**PA0436 Probable transcriptional regulator in Pseudomonas aeruginosa**

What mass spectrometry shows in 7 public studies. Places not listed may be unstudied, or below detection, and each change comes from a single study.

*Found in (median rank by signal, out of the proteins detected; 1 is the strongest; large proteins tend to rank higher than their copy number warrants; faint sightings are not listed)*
cultured cells (Pseudomonas aeruginosa with Pseudomonas phage WCHPA-P1)  #1500 of 3400 (1 study)
cultured cells  #2100 of 3800 (5 studies, 1400 to 2800)
cultured cells (Pseudomonas aeruginosa with Pseudomonas phage phiKZ)  #1800 of 2700 (1 study)

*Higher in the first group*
10 µM D3 vs DMSO [Pseudomonas aeruginosa PAO1 cells]: 1.7-fold (n=4)

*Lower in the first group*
hydrogen peroxide (2 h) vs untreated 2 h control [Pseudomonas aeruginosa clinical isolate LESB58 grown in cation-adjusted Mueller-Hinton broth]: 1.8-fold (n=4)